== C35A5.8 (Exportin-7) in Caenorhabditis elegans ==

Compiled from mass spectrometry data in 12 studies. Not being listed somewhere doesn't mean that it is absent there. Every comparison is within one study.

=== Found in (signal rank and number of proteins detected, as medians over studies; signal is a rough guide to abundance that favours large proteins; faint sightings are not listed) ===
* larva — rank 1200 of 3300 (1 study)
* young adult — rank 1800 of 5200 (2 studies, 1300 to 2300)
* whole body — rank 2000 of 5100 (3 studies, 1800 to 2100)
* whole organism — rank 1800 of 4100 (4 studies, 1700 to 2300)
* intestine — rank 1400 of 2100 (1 study)
* gonad — rank 1600 of 2500 (1 study)

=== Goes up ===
* adult day 10 vs adult day 1, in single whole adult Caenorhabditis elegans worms: 1.7× (n=10)
* day 5 vs day 1 of adulthood, wild type, in whole adult C. elegans worms: 1.8× (n=4)
* day 15 vs day 1 of adulthood, wild type, in whole adult C. elegans worms: 2.5× (n=4)

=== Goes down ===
* daf-2(e1370) vs wild type, both at day 15 of adulthood, in whole adult C. elegans worms: 2× (n=4)

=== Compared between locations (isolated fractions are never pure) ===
* gonad vs intestine, tissue pooled from five worms, in Caenorhabditis elegans: 3× higher (n=4)